== Danio rerio atp5l, ATP synthase subunit g ==

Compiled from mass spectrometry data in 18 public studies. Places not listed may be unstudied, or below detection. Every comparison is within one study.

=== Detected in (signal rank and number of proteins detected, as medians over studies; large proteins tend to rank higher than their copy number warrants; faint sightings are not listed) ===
• heart atrium	rank 39 of 830 (1 study)
• ventricle	rank 120 of 5000 (1 study)
• atrium	rank 170 of 5300 (1 study)
• heart	rank 110 of 1200 (1 study)
• liver	rank 180 of 3000 (2 studies, 120 to 250)
• heart ventricle	rank 83 of 440 (1 study)
• larval trunk	rank 300 of 5700 (1 study)
• endothelial cells	rank 240 of 2000 (1 study)
• PAC2 cells	rank 490 of 6400 (1 study)
• eye	rank 350 of 1700 (2 studies, 270 to 420)
• gastrointestinal tract	rank 380 of 1700 (1 study)
• tectum and habenula	rank 300 of 720 (1 study)
• medulla oblongata	rank 280 of 580 (1 study)
• larva	rank 460 of 1300 (1 study)
• testis	rank 460 of 1100 (1 study)
• sperm	rank 1100 of 4700 (1 study)
• telencephalon	rank 410 of 700 (1 study)
• embryo	rank 1200 of 2700 (2 studies, 220 to 2100)

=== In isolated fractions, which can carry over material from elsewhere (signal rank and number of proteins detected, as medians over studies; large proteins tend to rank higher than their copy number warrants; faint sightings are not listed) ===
• heart ventricle, half-decellularized extracellular matrix	rank 85 of 370 (1 study)
• skeletal muscle, mitochondria	rank 160 of 1100 (1 study)

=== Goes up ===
• zebrafish PAC2 embryonic cell line cultured cells; day 14 (stationary phase) vs day 8 (exponential phase): 1.6x (n=4)

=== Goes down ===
• whole eyes of adult zebrafish; bbs1 knockout vs wild type: 2x (n=4)